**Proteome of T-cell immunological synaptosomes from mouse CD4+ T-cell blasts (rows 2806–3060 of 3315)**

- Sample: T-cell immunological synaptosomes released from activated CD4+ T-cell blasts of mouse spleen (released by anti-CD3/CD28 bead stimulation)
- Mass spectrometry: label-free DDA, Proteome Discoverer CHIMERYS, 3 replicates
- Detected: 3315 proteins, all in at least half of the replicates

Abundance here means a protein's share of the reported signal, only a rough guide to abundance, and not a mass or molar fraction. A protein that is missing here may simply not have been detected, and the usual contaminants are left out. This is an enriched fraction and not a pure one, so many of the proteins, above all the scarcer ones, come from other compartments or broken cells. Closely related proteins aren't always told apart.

- Rad23a – UV excision repair protein RAD23 homolog A; 3.6 ppm, annotated in: nucleus
- Fbxw11 – F-box/WD repeat-containing protein 11; 3.6 ppm, annotated in: cytoplasm and nucleus
- Mocs3 – Adenylyltransferase and sulfurtransferase MOCS3; 3.6 ppm, seen in 2 of 3, annotated in: cytoplasm and cytosol
- Ddx17 – Probable ATP-dependent RNA helicase DDX17; 3.6 ppm, annotated in: nucleus and nucleolus
- Rbm14 – RNA-binding protein 14; 3.6 ppm, annotated in: nucleus and nucleolus
- Pmpca – Mitochondrial-processing peptidase subunit alpha; 3.6 ppm, seen in 2 of 3, annotated in: mitochondrion
- Nedd8 – Ubiquitin-like protein NEDD8; 3.6 ppm, seen in 2 of 3, annotated in: nucleus
- Morf4l2 – Mortality factor 4-like protein 2; 3.6 ppm, annotated in: nucleus
- Mtmr2 – Phosphatidylinositol-3,5-bisphosphate 3-phosphatase MTMR2; 3.6 ppm, annotated in: cytoplasm and early endosome membrane
- Adar – Double-stranded RNA-specific adenosine deaminase; 3.5 ppm, annotated in: cytoplasm and nucleus
- Rmnd5a – E3 ubiquitin-protein ligase RMND5A; 3.5 ppm, seen in 2 of 3, annotated in: nucleus and nucleoplasm
- Ankrd17 – Ankyrin repeat domain-containing protein 17; 3.5 ppm, seen in 2 of 3, annotated in: cytoplasm and nucleus
- Sptlc2 – Serine palmitoyltransferase 2; 3.5 ppm, annotated in: endoplasmic reticulum
- Nae1 – NEDD8-activating enzyme E1 regulatory subunit; 3.5 ppm, seen in 2 of 3, annotated in: cell membrane
- Plin3 – Perilipin-3; 3.5 ppm, annotated in: lipid droplet and endosome membrane
- Ppip5k2 – Inositol hexakisphosphate and diphosphoinositol-pentakisphosphate kinase 2; 3.5 ppm, annotated in: cytoplasm and cytosol
- Rufy3 – Protein RUFY3; 3.5 ppm, annotated in: cytoplasm and endomembrane system
- Rcor1 – REST corepressor 1; 3.5 ppm, annotated in: nucleus
- Ndufa9 – NADH dehydrogenase [ubiquinone] 1 alpha subcomplex subunit 9, mitochondrial; 3.5 ppm, annotated in: mitochondrion
- Arhgef3 – Rho guanine nucleotide exchange factor 3; 3.5 ppm, annotated in: cytoplasm
- Obi1 – ORC ubiquitin ligase 1; 3.5 ppm, annotated in: chromosome
- Orc3 – Origin recognition complex subunit 3; 3.5 ppm, annotated in: nucleus and chromosome
- Gm2a – Ganglioside GM2 activator; 3.5 ppm, annotated in: lysosome
- Parp9 – Protein mono-ADP-ribosyltransferase PARP9; 3.5 ppm, annotated in: cytoplasm and cytosol
- Bpnt2 – Golgi-resident adenosine 3',5'-bisphosphate 3'-phosphatase; 3.5 ppm, seen in 2 of 3, annotated in: Golgi
- Exoc6b – Exocyst complex component 6B; 3.5 ppm, seen in 2 of 3
- Smpdl3b – Acid sphingomyelinase-like phosphodiesterase 3b; 3.4 ppm, seen in 2 of 3, annotated in: secreted and cell membrane
- Spryd7 – SPRY domain-containing protein 7; 3.4 ppm
- Dld – Dihydrolipoyl dehydrogenase, mitochondrial; 3.4 ppm, annotated in: mitochondrion and nucleus
- Stambpl1 – AMSH-like protease; 3.4 ppm
- Dmap1 – DNA methyltransferase 1-associated protein 1; 3.4 ppm, annotated in: nucleus and cytoplasm
- Cycs – Cytochrome c, somatic; 3.4 ppm, seen in 2 of 3, annotated in: mitochondrion
- Ccar2 – Cell cycle and apoptosis regulator protein 2; 3.4 ppm, seen in 2 of 3, annotated in: nucleus and cytoplasm
- Rrp1b – Ribosomal RNA processing protein 1 homolog B; 3.4 ppm, seen in 2 of 3, annotated in: nucleus and nucleolus
- Atg3 – Ubiquitin-like-conjugating enzyme ATG3; 3.4 ppm, annotated in: cytoplasm
- Atad1 – Outer mitochondrial transmembrane helix translocase; 3.4 ppm, annotated in: mitochondrion and peroxisome
- Esf1 – ESF1 homolog; 3.4 ppm, seen in 2 of 3, annotated in: nucleus and nucleolus
- Lztr1 – Leucine-zipper-like transcriptional regulator 1; 3.3 ppm, annotated in: endomembrane system and recycling endosome
- Nhlrc3 – NHL repeat-containing protein 3; 3.3 ppm
- Map4k2 – Mitogen-activated protein kinase kinase kinase kinase 2; 3.3 ppm, annotated in: cytoplasm and basolateral cell membrane
- Eeig2 – EEIG family member 2; 3.3 ppm
- Arhgap27 – Rho GTPase-activating protein 27; 3.3 ppm, annotated in: cytoplasm and membrane
- Samm50 – Sorting and assembly machinery component 50 homolog; 3.3 ppm, seen in 2 of 3, annotated in: mitochondrion and cytoplasm
- Copg2 – Coatomer subunit gamma-2; 3.3 ppm, seen in 2 of 3, annotated in: cytoplasm and cytosol
- Adissp – Adipose-secreted signaling protein; 3.3 ppm, annotated in: secreted
- Ppm1b – Protein phosphatase 1B; 3.3 ppm, annotated in: cytoplasm and cytosol
- Adprs – ADP-ribosylhydrolase ARH3; 3.3 ppm, seen in 2 of 3, annotated in: nucleus and cytoplasm
- Crnkl1 – Crooked neck-like protein 1; 3.3 ppm, seen in 2 of 3, annotated in: nucleus
- Dad1 – Dolichyl-diphosphooligosaccharide--protein glycosyltransferase subunit DAD1; 3.2 ppm, seen in 2 of 3, annotated in: endoplasmic reticulum
- Dlat – Dihydrolipoyllysine-residue acetyltransferase component of pyruvate dehydrogenase complex, mitochondrial; 3.2 ppm, annotated in: mitochondrion
- Pcid2 – PCI domain-containing protein 2; 3.2 ppm, annotated in: cytoplasm and nucleus
- Ppfia2 – Liprin-alpha-2; 3.2 ppm, seen in 2 of 3, annotated in: cytoplasm and cell surface
- Eif2b4 – Translation initiation factor eIF2B subunit delta; 3.2 ppm, seen in 2 of 3, annotated in: cytoplasm and cytosol
- Dohh – Deoxyhypusine hydroxylase; 3.2 ppm
- Rbm17 – Splicing factor 45; 3.2 ppm, annotated in: nucleus
- Actr3b – Actin-related protein 3B; 3.2 ppm, annotated in: cytoplasm and cytoskeleton
- Rbm22 – Pre-mRNA-splicing factor RBM22; 3.2 ppm, annotated in: nucleus and cytoplasm
- Laptm5 – Lysosomal-associated transmembrane protein 5; 3.2 ppm, seen in 2 of 3, annotated in: lysosome
- Mast3 – Microtubule-associated serine/threonine-protein kinase 3; 3.2 ppm, annotated in: cytoplasm
- P2ry14 – P2Y purinoceptor 14; 3.2 ppm, seen in 2 of 3, annotated in: cell membrane
- Carm1 – Histone-arginine methyltransferase CARM1; 3.2 ppm, seen in 2 of 3, annotated in: nucleus and cytoplasm
- Tpcn1 – Two pore calcium channel protein 1; 3.2 ppm, annotated in: lysosome and endosome membrane
- Abcb1a – ATP-dependent translocase ABCB1; 3.2 ppm, annotated in: cell membrane and apical cell membrane
- Cops5 – COP9 signalosome complex subunit 5; 3.2 ppm, annotated in: cytoplasm and cytosol
- Nvl – Nuclear valosin-containing protein-like; 3.2 ppm, seen in 2 of 3, annotated in: nucleus and nucleolus
- Atp6ap2 – Renin receptor; 3.2 ppm, annotated in: endoplasmic reticulum and lysosome
- Lyar – Cell growth-regulating nucleolar protein; 3.2 ppm, annotated in: nucleus and nucleolus
- Hint3 – Adenosine 5'-monophosphoramidase HINT3; 3.2 ppm, annotated in: cytoplasm and nucleus
- Polr1a – DNA-directed RNA polymerase I subunit RPA1; 3.2 ppm, seen in 2 of 3, annotated in: nucleus and nucleolus
- Pih1d1 – PIH1 domain-containing protein 1; 3.1 ppm, annotated in: nucleus
- Idh3a – Isocitrate dehydrogenase [NAD] subunit alpha, mitochondrial; 3.1 ppm, annotated in: mitochondrion
- Sh3bgrl – Adapter Sh3bgrl; 3.1 ppm, annotated in: cytoplasm and cytosol
- Mpdu1 – Mannose-P-dolichol utilization defect 1 protein; 3.1 ppm, seen in 2 of 3, annotated in: membrane
- Serpine2 – Glia-derived nexin; 3.1 ppm, seen in 2 of 3, annotated in: secreted and extracellular space
- Sumo1 – Small ubiquitin-related modifier 1; 3.1 ppm, annotated in: nucleus and cytoplasm
- Sppl2b – Signal peptide peptidase-like 2B; 3.1 ppm, annotated in: cell membrane and Golgi
- Thop1 – Thimet oligopeptidase; 3.1 ppm, seen in 2 of 3, annotated in: cytoplasm
- Asb6 – Ankyrin repeat and SOCS box protein 6; 3.1 ppm, seen in 2 of 3, annotated in: cytoplasm
- Epn1 – Epsin-1; 3.1 ppm, seen in 2 of 3, annotated in: cytoplasm and cell membrane
- Commd7 – COMM domain-containing protein 7; 3.1 ppm, annotated in: cytoplasmic vesicle
- Chek1 – Serine/threonine-protein kinase Chk1; 3.1 ppm, annotated in: nucleus and chromosome
- Prpf38a – Pre-mRNA-splicing factor 38A; 3.1 ppm, annotated in: nucleus
- S100a11 – Protein S100-A11; 3.1 ppm, seen in 2 of 3, annotated in: cytoplasm and nucleus
- Nup107 – Nuclear pore complex protein Nup107; 3.1 ppm, seen in 2 of 3, annotated in: nucleus and nuclear pore complex
- Pdxdc1 – Pyridoxal-dependent decarboxylase domain-containing protein 1; 3 ppm
- Ccr2 – C-C chemokine receptor type 2; 3 ppm, annotated in: cell membrane
- Tmem160 – Transmembrane protein 160; 3 ppm, seen in 2 of 3, annotated in: mitochondrion
- Znf207 – BUB3-interacting and GLEBS motif-containing protein ZNF207; 3 ppm, seen in 2 of 3, annotated in: nucleus and chromosome
- Dctn2 – Dynactin subunit 2; 3 ppm, seen in 2 of 3, annotated in: cytoplasm and cytoskeleton
- Chp1 – Calcineurin B homologous protein 1; 3 ppm, annotated in: nucleus and cytoplasm
- H2-Aa – H-2 class II histocompatibility antigen, A-B alpha chain; 3 ppm, seen in 2 of 3, annotated in: membrane
- Pdhx – Pyruvate dehydrogenase protein X component, mitochondrial; 3 ppm, annotated in: mitochondrion
- Nat2 – Arylamine N-acetyltransferase 2; 3 ppm, annotated in: cytoplasm
- Tnpo2 – Transportin-2; 3 ppm, seen in 2 of 3, annotated in: cytoplasm and nucleus
- Men1 – Menin; 3 ppm, seen in 2 of 3, annotated in: nucleus
- Phlpp2 – PH domain leucine-rich repeat-containing protein phosphatase 2; 3 ppm, seen in 2 of 3, annotated in: cytoplasm and membrane
- Hdac1 – Histone deacetylase 1; 3 ppm, annotated in: nucleus
- Mtor – Serine/threonine-protein kinase mTOR; 3 ppm, seen in 2 of 3, annotated in: lysosome and endoplasmic reticulum
- Cyth2 – Cytohesin-2; 2.9 ppm, annotated in: cell membrane and cytoplasm
- Vps37c – Vacuolar protein sorting-associated protein 37C; 2.9 ppm, seen in 2 of 3, annotated in: late endosome membrane
- Arhgap5 – Rho GTPase-activating protein 5; 2.9 ppm, seen in 2 of 3, annotated in: cytoplasm and cell membrane
- Lrrc1 – Leucine-rich repeat-containing protein 1; 2.9 ppm, seen in 2 of 3, annotated in: cytoplasm and membrane
- Gabpa – GA-binding protein alpha chain; 2.9 ppm, seen in 2 of 3, annotated in: nucleus
- Fam162a – Protein FAM162A; 2.9 ppm, seen in 2 of 3, annotated in: mitochondrion
- Traf3 – TNF receptor-associated factor 3; 2.9 ppm, seen in 2 of 3, annotated in: cytoplasm and endosome
- Ostc – Oligosaccharyltransferase complex subunit OSTC; 2.9 ppm, annotated in: endoplasmic reticulum and membrane
- Mgat2 – Alpha-1,6-mannosyl-glycoprotein 2-beta-N-acetylglucosaminyltransferase; 2.9 ppm, annotated in: Golgi
- Scly – Selenocysteine lyase; 2.9 ppm, seen in 2 of 3, annotated in: cytoplasm and cytosol
- Ipo13 – Importin-13; 2.9 ppm, seen in 2 of 3, annotated in: cytoplasm and nucleus
- Emc2 – ER membrane protein complex subunit 2; 2.9 ppm, seen in 2 of 3, annotated in: endoplasmic reticulum
- Ftl1 – Ferritin light chain 1; 2.9 ppm, seen in 2 of 3, annotated in: cytoplasm and cytoplasmic vesicle
- Cep162 – Centrosomal protein of 162 kDa; 2.9 ppm, seen in 2 of 3, annotated in: cytoplasm and cytoskeleton
- Lipa – Lysosomal acid lipase/cholesteryl ester hydrolase; 2.9 ppm, seen in 2 of 3, annotated in: lysosome
- Pank4 – 4'-phosphopantetheine phosphatase; 2.9 ppm, seen in 2 of 3, annotated in: cytoplasm
- Lzic – Protein LZIC; 2.9 ppm
- Gpr174 – Probable G-protein coupled receptor 174; 2.8 ppm, annotated in: cell membrane
- Kif22 – Kinesin-like protein KIF22; 2.8 ppm, annotated in: nucleus and cytoplasm
- FRRS1 – Ferric-chelate reductase 1; 2.8 ppm, seen in 2 of 3, annotated in: membrane
- Man1a2 – Mannosyl-oligosaccharide 1,2-alpha-mannosidase IB; 2.8 ppm, seen in 2 of 3, annotated in: Golgi
- Bak1 – Bcl-2 homologous antagonist/killer; 2.8 ppm, annotated in: mitochondrion
- Prkag2 – 5'-AMP-activated protein kinase subunit gamma-2; 2.8 ppm, seen in 2 of 3
- Tsr1 – Pre-rRNA-processing protein TSR1 homolog; 2.8 ppm, seen in 2 of 3, annotated in: nucleus and nucleolus
- Msh2 – DNA mismatch repair protein Msh2; 2.8 ppm, annotated in: nucleus and chromosome
- Tmem50a – Transmembrane protein 50A; 2.8 ppm, annotated in: membrane
- Rnf126 – E3 ubiquitin-protein ligase RNF126; 2.8 ppm, annotated in: cytoplasm and nucleus
- Rxra – Retinoic acid receptor RXR-alpha; 2.8 ppm, annotated in: nucleus and cytoplasm
- Tbce – Tubulin-specific chaperone E; 2.8 ppm, seen in 2 of 3, annotated in: cytoplasm and cytoskeleton
- Swap70 – Switch-associated protein 70; 2.8 ppm, annotated in: cytoplasm and cell membrane
- Fry – Protein furry homolog; 2.8 ppm, annotated in: cytoplasm and cytoskeleton
- Tbc1d13 – TBC1 domain family member 13; 2.7 ppm, seen in 2 of 3, annotated in: membrane and cytoplasm
- Dmd – Dystrophin; 2.7 ppm, annotated in: cell membrane and sarcolemma
- Ccar1 – Cell division cycle and apoptosis regulator protein 1; 2.7 ppm, annotated in: cytoplasm and perinuclear region
- Mrpl49 – Large ribosomal subunit protein mL49; 2.7 ppm, annotated in: mitochondrion
- Ctsz – Cathepsin Z; 2.7 ppm, seen in 2 of 3, annotated in: lysosome
- Pspc1 – Paraspeckle component 1; 2.7 ppm, seen in 2 of 3, annotated in: nucleus and nucleolus
- Rabepk – Rab9 effector protein with kelch motifs; 2.7 ppm, annotated in: cytoplasm and endosome membrane
- Hist2h2aa1 – Histone H2A type 2-A; 2.7 ppm, annotated in: nucleus and chromosome
- Rbm12 – RNA-binding protein 12; 2.7 ppm, annotated in: nucleus
- Zc3h15 – Zinc finger CCCH domain-containing protein 15; 2.7 ppm, annotated in: cytoplasm and nucleus
- Tbk1 – Serine/threonine-protein kinase TBK1; 2.7 ppm, seen in 2 of 3, annotated in: cytoplasm
- Vcl – Vinculin; 2.7 ppm, annotated in: cell membrane and cell junction
- Riok2 – Serine/threonine-protein kinase RIO2; 2.7 ppm, seen in 2 of 3, annotated in: cytoplasm
- Ammecr1 – Nuclear protein AMMECR1; 2.7 ppm, seen in 2 of 3, annotated in: nucleus
- Elp3 – Elongator complex protein 3; 2.7 ppm, annotated in: cytoplasm and nucleus
- Tgfbr1 – TGF-beta receptor type-1; 2.7 ppm, seen in 2 of 3, annotated in: cell membrane and cell junction
- Col1a1 – Collagen alpha-1(I) chain; 2.7 ppm, seen in 2 of 3, annotated in: secreted and extracellular space
- Pacsin1 – Protein kinase C and casein kinase substrate in neurons protein 1; 2.7 ppm, annotated in: cytoplasm and cell projection
- Ncln – BOS complex subunit NCLN; 2.7 ppm, seen in 2 of 3, annotated in: endoplasmic reticulum
- Oas3 – 2'-5'-oligoadenylate synthase 3; 2.7 ppm, seen in 2 of 3, annotated in: cytoplasm and nucleus
- Rae1 – mRNA export factor; 2.7 ppm, seen in 2 of 3, annotated in: cytoplasm and nucleus
- Map2k5 – Dual specificity mitogen-activated protein kinase kinase 5; 2.7 ppm, annotated in: cytoplasm
- Mon2 – Protein MON2 homolog; 2.7 ppm, seen in 2 of 3, annotated in: early endosome membrane
- Rbm27 – RNA-binding protein 27; 2.7 ppm, annotated in: cytoplasm and nucleus
- Ptger4 – Prostaglandin E2 receptor EP4 subtype; 2.7 ppm, seen in 2 of 3, annotated in: cell membrane
- Rcc1 – Regulator of chromosome condensation; 2.6 ppm, annotated in: nucleus and chromosome
- Elp1 – Elongator complex protein 1; 2.6 ppm, annotated in: cytoplasm and nucleus
- Gins4 – DNA replication complex GINS protein SLD5; 2.6 ppm, seen in 2 of 3, annotated in: nucleus and chromosome
- Igsf3 – Immunoglobulin superfamily member 3; 2.6 ppm, seen in 2 of 3, annotated in: membrane
- Nelfcd – Negative elongation factor D; 2.6 ppm, annotated in: nucleus
- Scaf8 – SR-related and CTD-associated factor 8; 2.6 ppm, seen in 2 of 3, annotated in: nucleus
- Spcs1 – Signal peptidase complex subunit 1; 2.6 ppm, seen in 2 of 3, annotated in: endoplasmic reticulum
- Ccnl2 – Cyclin-L2; 2.6 ppm, seen in 2 of 3, annotated in: nucleus and nucleoplasm
- Pafah1b3 – Platelet-activating factor acetylhydrolase IB subunit alpha1; 2.6 ppm, annotated in: cytoplasm
- Ubxn1 – UBX domain-containing protein 1; 2.6 ppm, seen in 2 of 3, annotated in: cytoplasm
- Coasy – Bifunctional coenzyme A synthase; 2.6 ppm, annotated in: cytoplasm and mitochondrion
- Glmn – Glomulin; 2.6 ppm
- Nup58 – Nucleoporin p58/p45; 2.6 ppm, annotated in: nucleus and nuclear pore complex
- Sidt2 – SID1 transmembrane family member 2; 2.6 ppm, seen in 2 of 3, annotated in: lysosome and cell membrane
- Ube2h – Ubiquitin-conjugating enzyme E2 H; 2.6 ppm, seen in 2 of 3
- Trat1 – T-cell receptor-associated transmembrane adapter 1; 2.6 ppm, annotated in: cell membrane
- Uba3 – NEDD8-activating enzyme E1 catalytic subunit; 2.6 ppm
- Slc2a9 – Solute carrier family 2, facilitated glucose transporter member 9; 2.5 ppm, seen in 2 of 3, annotated in: basolateral cell membrane and apical cell membrane
- Czib – CXXC motif containing zinc binding protein; 2.5 ppm
- Nudt16l1 – Tudor-interacting repair regulator protein; 2.5 ppm, annotated in: nucleus
- Timm13 – Mitochondrial import inner membrane translocase subunit Tim13; 2.5 ppm, seen in 2 of 3, annotated in: mitochondrion
- Apip – Methylthioribulose-1-phosphate dehydratase; 2.5 ppm, seen in 2 of 3, annotated in: cytoplasm
- Pbrm1 – Protein polybromo-1; 2.5 ppm, annotated in: nucleus
- Slirp – SRA stem-loop-interacting RNA-binding protein, mitochondrial; 2.5 ppm, seen in 2 of 3, annotated in: mitochondrion and nucleus
- Stard4 – StAR-related lipid transfer protein 4; 2.5 ppm, seen in 2 of 3
- Ppwd1 – Peptidylprolyl isomerase domain and WD repeat-containing protein 1; 2.5 ppm, seen in 2 of 3, annotated in: nucleus
- Plac8 – Placenta-specific gene 8 protein; 2.5 ppm
- Nop14 – Nucleolar protein 14; 2.5 ppm, seen in 2 of 3, annotated in: nucleus and nucleolus
- Wdr4 – tRNA (guanine-N(7)-)-methyltransferase non-catalytic subunit WDR4; 2.5 ppm, seen in 2 of 3, annotated in: nucleus and chromosome
- Pola1 – DNA polymerase alpha catalytic subunit; 2.5 ppm, annotated in: nucleus and cytoplasm
- Rock2 – Rho-associated protein kinase 2; 2.5 ppm, seen in 2 of 3, annotated in: cytoplasm and cell membrane
- Scp2 – Sterol carrier protein 2; 2.5 ppm, annotated in: cytoplasm and peroxisome
- Hat1 – Histone acetyltransferase type B catalytic subunit; 2.5 ppm, annotated in: nucleus and mitochondrion
- Ccdc88c – Protein Daple; 2.5 ppm, annotated in: cytoplasm and cell junction
- Cpb2 – Carboxypeptidase B2; 2.4 ppm, seen in 2 of 3, annotated in: secreted
- Znf638 – Zinc finger protein 638; 2.4 ppm, annotated in: nucleus
- Alg8 – Dolichyl pyrophosphate Glc1Man9GlcNAc2 alpha-1,3-glucosyltransferase; 2.4 ppm, seen in 2 of 3, annotated in: endoplasmic reticulum
- Rassf5 – Ras association domain-containing protein 5; 2.4 ppm, seen in 2 of 3, annotated in: cytoplasm and cytoskeleton
- Pex3 – Peroxisomal biogenesis factor 3; 2.4 ppm, annotated in: peroxisome
- Prpsap1 – Phosphoribosyl pyrophosphate synthase-associated protein 1; 2.4 ppm, seen in 2 of 3
- Bop1 – Ribosome biogenesis protein BOP1; 2.4 ppm, annotated in: nucleus and nucleolus
- Fam114a2 – Protein FAM114A2; 2.4 ppm, seen in 2 of 3
- Ticrr – Treslin; 2.4 ppm, annotated in: nucleus
- Abcf3 – ATP-binding cassette sub-family F member 3; 2.4 ppm, seen in 2 of 3
- Lig3 – DNA ligase 3; 2.4 ppm, seen in 2 of 3, annotated in: nucleus
- Celf2 – CUGBP Elav-like family member 2; 2.4 ppm, annotated in: nucleus and cytoplasm
- Tmem209 – Transmembrane protein 209; 2.3 ppm, seen in 2 of 3, annotated in: membrane and nucleus
- Nrm – Nurim; 2.3 ppm, seen in 2 of 3, annotated in: nucleus
- Ehbp1l1 – EH domain-binding protein 1-like protein 1; 2.3 ppm, annotated in: endosome and recycling endosome
- Myd88 – Myeloid differentiation primary response protein MyD88; 2.3 ppm, seen in 2 of 3, annotated in: cytoplasm and nucleus
- Cdv3 – Protein CDV3; 2.3 ppm, seen in 2 of 3, annotated in: cytoplasm
- Pwp2 – Periodic tryptophan protein 2 homolog; 2.3 ppm, annotated in: nucleus and nucleolus
- Atg7 – Ubiquitin-like modifier-activating enzyme ATG7; 2.3 ppm, annotated in: cytoplasm and preautophagosomal structure
- Adrm1 – Proteasomal ubiquitin receptor ADRM1; 2.3 ppm, seen in 2 of 3, annotated in: cytoplasm and nucleus
- RtcA – RNA 3'-terminal phosphate cyclase; 2.3 ppm, seen in 2 of 3, annotated in: nucleus and nucleoplasm
- Setd3 – Actin-histidine N-methyltransferase; 2.3 ppm, annotated in: cytoplasm and nucleus
- Dis3l2 – DIS3-like exonuclease 2; 2.3 ppm, annotated in: cytoplasm and p-body
- Cdc123 – Translation initiation factor eIF2 assembly protein; 2.3 ppm, seen in 2 of 3, annotated in: cytoplasm
- Trappc1 – Trafficking protein particle complex subunit 1; 2.3 ppm, annotated in: Golgi and endoplasmic reticulum
- Selenbp1 – Methanethiol oxidase; 2.3 ppm, seen in 2 of 3, annotated in: nucleus and cytoplasm
- Thbs4 – Thrombospondin-4; 2.3 ppm, seen in 2 of 3, annotated in: endoplasmic reticulum and sarcoplasmic reticulum
- Sufu – Suppressor of fused homolog; 2.3 ppm, seen in 2 of 3, annotated in: cytoplasm and nucleus
- Gnpnat1 – Glucosamine 6-phosphate N-acetyltransferase; 2.3 ppm, seen in 2 of 3, annotated in: Golgi and endosome membrane
- Med14 – Mediator of RNA polymerase II transcription subunit 14; 2.3 ppm, annotated in: nucleus
- Enoph1 – Enolase-phosphatase E1; 2.3 ppm, annotated in: cytoplasm and nucleus
- Ttf2 – Transcription termination factor 2; 2.3 ppm, seen in 2 of 3, annotated in: cytoplasm and nucleus
- Ampd3 – AMP deaminase 3; 2.3 ppm, seen in 2 of 3
- Rfc1 – Replication factor C subunit 1; 2.2 ppm, seen in 2 of 3, annotated in: nucleus
- Usp39 – Ubiquitin carboxyl-terminal hydrolase 39; 2.2 ppm, seen in 2 of 3, annotated in: nucleus
- Sec11c – Signal peptidase complex catalytic subunit SEC11C; 2.2 ppm, seen in 2 of 3, annotated in: endoplasmic reticulum
- Ufl1 – E3 UFM1-protein ligase 1; 2.2 ppm, seen in 2 of 3, annotated in: endoplasmic reticulum and cytoplasm
- Nelfb – Negative elongation factor B; 2.2 ppm, seen in 2 of 3, annotated in: nucleus
- Ppil3 – Peptidyl-prolyl cis-trans isomerase-like 3; 2.2 ppm, seen in 2 of 3
- Scfd1 – Sec1 family domain-containing protein 1; 2.2 ppm, seen in 2 of 3, annotated in: cytoplasm and endoplasmic reticulum
- Ubl4a – Ubiquitin-like protein 4A; 2.2 ppm, seen in 2 of 3, annotated in: cytoplasm and cytosol
- Pafah1b2 – Platelet-activating factor acetylhydrolase IB subunit alpha2; 2.2 ppm, annotated in: cytoplasm
- Ndufs4 – NADH dehydrogenase [ubiquinone] iron-sulfur protein 4, mitochondrial; 2.2 ppm, seen in 2 of 3, annotated in: mitochondrion
- Purb – Transcriptional regulator protein Pur-beta; 2.2 ppm, seen in 2 of 3, annotated in: nucleus
- Pak4 – Serine/threonine-protein kinase PAK 4; 2.2 ppm, seen in 2 of 3, annotated in: cytoplasm
- Gramd1b – Protein Aster-B; 2.2 ppm, seen in 2 of 3, annotated in: endoplasmic reticulum and cell membrane
- Zdhhc14 – Palmitoyltransferase ZDHHC14; 2.2 ppm, seen in 2 of 3, annotated in: endoplasmic reticulum and Golgi
- Ncbp1 – Nuclear cap-binding protein subunit 1; 2.2 ppm, annotated in: nucleus and cytoplasm
- Uba5 – Ubiquitin-like modifier-activating enzyme 5; 2.1 ppm, annotated in: cytoplasm and nucleus
- Rnf31 – E3 ubiquitin-protein ligase RNF31; 2.1 ppm, annotated in: cytoplasm
- Trip13 – Pachytene checkpoint protein 2 homolog; 2.1 ppm, seen in 2 of 3
- Vps45 – Vacuolar protein sorting-associated protein 45; 2.1 ppm, seen in 2 of 3, annotated in: Golgi and endosome membrane
- Stx7 – Syntaxin-7; 2.1 ppm, seen in 2 of 3, annotated in: early endosome membrane
- Mbd3 – Methyl-CpG-binding domain protein 3; 2.1 ppm, annotated in: nucleus and chromosome
- Vipas39 – Spermatogenesis-defective protein 39 homolog; 2.1 ppm, seen in 2 of 3, annotated in: cytoplasm and cytoplasmic vesicle
- Cpox – Oxygen-dependent coproporphyrinogen-III oxidase, mitochondrial; 2.1 ppm, seen in 2 of 3, annotated in: mitochondrion
- Csnk2a2 – Casein kinase II subunit alpha'; 2.1 ppm, annotated in: nucleus and cytoplasm
- Ccz1 – Vacuolar fusion protein CCZ1 homolog; 2.1 ppm, annotated in: lysosome
- Pnisr – Arginine/serine-rich protein PNISR; 2.1 ppm, seen in 2 of 3, annotated in: nucleus
- Cnn3 – Calponin-3; 2.1 ppm, seen in 2 of 3
- Arhgap19 – Rho GTPase-activating protein 19; 2.1 ppm
- Bcam – Basal cell adhesion molecule; 2.1 ppm, seen in 2 of 3, annotated in: cell membrane
- Tmx3 – Protein disulfide-isomerase TMX3; 2.1 ppm, seen in 2 of 3, annotated in: endoplasmic reticulum
- Brd2 – Bromodomain-containing protein 2; 2.1 ppm, seen in 2 of 3, annotated in: nucleus and chromosome
- Cdc16 – Cell division cycle protein 16 homolog; 2.1 ppm
- Phax – Phosphorylated adapter RNA export protein; 2.1 ppm, seen in 2 of 3, annotated in: nucleus and nucleoplasm
- Snrpd3 – Small nuclear ribonucleoprotein Sm D3; 2.1 ppm, annotated in: cytoplasm and cytosol